== Dihydrouracil ==

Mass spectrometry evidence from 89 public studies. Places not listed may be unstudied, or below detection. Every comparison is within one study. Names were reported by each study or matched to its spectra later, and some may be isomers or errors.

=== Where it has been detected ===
* blood plasma (Homo sapiens); 10 studies
* blood serum (Homo sapiens); 7 studies
* blood serum (Mus musculus); 6 studies
* urine (Homo sapiens); 5 studies
* blood plasma (Mus musculus); 5 studies
* liver (Mus musculus); 4 studies
* skeletal muscle (Bos taurus); 2 studies
* liver (Danio rerio); 2 studies
* saliva (Homo sapiens); 2 studies
* feces (Homo sapiens); 2 studies
* cecal contents (Mus musculus); 2 studies
* urine (Mus musculus); 2 studies
* hippocampus (Rattus norvegicus); 2 studies
* whole animal (Aphaenogaster picea); 1 study
* shoot (Arabidopsis thaliana); 1 study
* uterine fluid (Bos taurus); 1 study
* blood serum (Canis lupus familiaris); 1 study
* milk (Capra hircus); 1 study
* larva (Danio rerio); 1 study
* brain (Danio rerio); 1 study
* eye (Danio rerio); 1 study
* fin (Danio rerio); 1 study
* heart (Danio rerio); 1 study
* intestine (Danio rerio); 1 study
* muscle (Danio rerio); 1 study
* blood serum (Danio rerio); 1 study
* feces (Felis catus); 1 study
* pancreas (Homo sapiens); 1 study
* breast milk (Homo sapiens); 1 study
* blood serum (Homo sapiens with Plasmodium falciparum); 1 study
* jejunum lumen (Homo sapiens); 1 study
* blood (Homo sapiens); 1 study
* neutrophils (Homo sapiens); 1 study
* amniotic fluid (Homo sapiens); 1 study
* ICC21 cells (Homo sapiens); 1 study
* rectal tumor (Homo sapiens); 1 study
* xenograft tumor (Homo sapiens with Mus musculus); 1 study
* cerebrospinal fluid (Homo sapiens); 1 study
* A549 cells (Homo sapiens); 1 study
* clear cell renal cell carcinoma (Homo sapiens); 1 study
* kidney (Homo sapiens); 1 study
* cerebellum (Homo sapiens); 1 study
* lymphoblastoid cell lines (Homo sapiens); 1 study
* neural progenitor cells (Homo sapiens); 1 study
* iPSC-derived neural progenitor cells (Homo sapiens); 1 study
* iPSC-derived forebrain neurons (Homo sapiens); 1 study
* iPSC-derived forebrain excitatory neurons (Homo sapiens); 1 study
* leaf (Lactuca sativa); 1 study
* hepatic portal vein serum (Macaca fascicularis); 1 study
* blood plasma (Macaca mulatta); 1 study
* bone marrow (Mus musculus); 1 study
* hindbrain (Mus musculus); 1 study
* urine (Mus musculus with Clostridium sporogenes); 1 study
* cecal contents (Mus musculus with Bacteroides thetaiotaomicron with Clostridium sporogenes with Escherichia coli); 1 study
* cecal contents (Mus musculus with Bacteroides thetaiotaomicron with Clostridium sporogenes with Escherichia coli with Clostridioides difficile); 1 study
* cecal contents (Mus musculus with Bacteroides thetaiotaomicron with Collinsella aerofaciens with Eubacterium rectale with Parabacteroides distasonis with Edwardsiella tarda); 1 study
* cecal contents (Mus musculus with Bacteroides thetaiotaomicron with Collinsella aerofaciens with Eubacterium rectale with Parabacteroides distasonis with Edwardsiella tarda with Clostridium sporogenes); 1 study
* feces (Mus musculus); 1 study
* feces (Mus musculus with Bacteroides thetaiotaomicron with Collinsella aerofaciens with Eubacterium rectale with Parabacteroides distasonis with Edwardsiella tarda); 1 study
* feces (Mus musculus with Bacteroides thetaiotaomicron with Collinsella aerofaciens with Eubacterium rectale with Parabacteroides distasonis with Edwardsiella tarda with Clostridium sporogenes); 1 study
* blood serum (Mus musculus with Bacteroides thetaiotaomicron with Collinsella aerofaciens with Eubacterium rectale with Parabacteroides distasonis with Edwardsiella tarda); 1 study
* blood serum (Mus musculus with Bacteroides thetaiotaomicron with Collinsella aerofaciens with Eubacterium rectale with Parabacteroides distasonis with Edwardsiella tarda with Clostridium sporogenes); 1 study
* urine (Mus musculus with Bacteroides thetaiotaomicron with Collinsella aerofaciens with Eubacterium rectale with Parabacteroides distasonis with Edwardsiella tarda); 1 study
* urine (Mus musculus with Bacteroides thetaiotaomicron with Collinsella aerofaciens with Eubacterium rectale with Parabacteroides distasonis with Edwardsiella tarda with Clostridium sporogenes); 1 study
* kidney (Mus musculus); 1 study
* intestinal epithelial cells (Mus musculus); 1 study
* heart ventricle (Mus musculus); 1 study
* skeletal muscle (Mus musculus); 1 study
* subcutaneous adipose tissue (Mus musculus); 1 study
* small intestine (Mus musculus); 1 study
* extraocular muscle (Mus musculus); 1 study
* soleus muscle (Mus musculus); 1 study
* extensor digitorum longus muscle (Mus musculus); 1 study
* caryopsis (Oryza sativa); 1 study
* grain (Oryza sativa); 1 study
* leaf (Populus tremula x Populus tremuloides); 1 study
* hypothalamus (Rattus norvegicus); 1 study
* brain (Rattus norvegicus); 1 study
* cerebral cortex (Rattus norvegicus); 1 study
* blood plasma (Rattus norvegicus); 1 study
* seed (Solanum lycopersicum with Solanum pimpinellifolium); 1 study
* jejunum (Sus scrofa); 1 study
* tadpole (Xenopus tropicalis); 1 study
* whole tadpole (Xenopus tropicalis); 1 study
* kernel (Zea mays); 1 study
* feces (microbial community with Homo sapiens); 1 study

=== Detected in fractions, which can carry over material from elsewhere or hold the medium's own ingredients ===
* cultured cells, ethyl acetate extract of culture broth (Escherichia coli); 1 study
* breast milk, fat fraction (Homo sapiens); 1 study
* breast milk, skim fraction (Homo sapiens); 1 study
* HL-1 cells, culture medium (Mus musculus); 1 study

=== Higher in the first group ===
* blood plasma of healthy adults with overweight or obesity | high-dose glucagon vs placebo, both at 71 h of infusion | 1.9× (n=10)
* cecal contents of adult male Swiss Webster mice | five-member bacterial community vs germ-free | 3.2× (n=9)
* cecal contents of adult male Swiss Webster mice | six-member bacterial community vs germ-free | 7× (n=9)
* feces of adult male Swiss Webster mice | six-member bacterial community vs germ-free | 4.4× (n=3)
* iPSC-derived forebrain excitatory neurons differentiated in culture for 4 weeks | Fragile X syndrome vs CRISPR-corrected isogenic control | 1.7× (n=5)
* whole 7-day-old zebrafish larvae | ndufs2-/- vs wild type | 9.5× (n=3)
* leaves of in vitro cultured hybrid aspen T89 shoots | 2.0% PEG6000 vs no PEG6000 in AtGolS2 line 14 | 2.8× (n=5)
* liver of adult male C57BL/6J mice | CSF1-Fc vs saline, both after 24 h fast | 2.3× (n=4)
* liver of adult male and female C57BL/6J mice | high-fat diet with 1.5% BHA vs high-fat diet alone | 1.8× (n=14)
* neutrophils isolated from human blood | severe vs mild COVID-19 | 1.7× (n=26)
* cooked pectoralis profundus muscle of Black Angus cattle | pasture-finished vs grain-finished | 1.8× (n=18)
* urine of patients with lung cancer | last week before death vs more than 12 weeks before death | 6.1× (n=25)
* urine of patients with lung cancer | 2 weeks before death vs more than 12 weeks before death | 3.7× (n=18)
* urine of patients with lung cancer | 3 weeks before death vs more than 12 weeks before death | 2.6× (n=12)
* whole stage 41 Xenopus tropicalis tadpoles | human IMPDH2 S160del overexpression vs uninjected | 2.1× (n=5)
* whole stage 41 Xenopus tropicalis tadpoles | human IMPDH2 S160del vs wild-type human IMPDH2 overexpression | 1.8× (n=5)

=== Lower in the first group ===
* plasma from adult humans | bacteremia without sepsis vs ambulatory controls | 2.9× (n=18)
* serum of patients tested for SARS-CoV-2 | mild COVID-19 vs SARS-CoV-2 negative | 1.6× (n=17)
* cecal contents of C57BL/6 mice | DSS colitis (1.5% DSS for 5 days) vs control | 1.7× (n=5)
* stool of people with primary Clostridioides difficile infection | week 2 vs week 1 after diagnosis | 3× (n=46)
* stool of people with primary Clostridioides difficile infection | week 4 vs week 1 after diagnosis | 2.6× (n=36)
* human feces | Crohn's disease vs healthy controls | 3.5× (n=27)
* intestinal epithelial cells from the proximal small intestine of adult Dars2 fl/fl mice | Dars2 knockout vs control, both Dars2 fl/fl mice given tamoxifen | 7.5× (n=8)
* rosette leaves of 3-week-old Arabidopsis thaliana Col-0 (DR5 line) plants | drought for 12 days vs well-watered, wild type | 8.9× (n=5)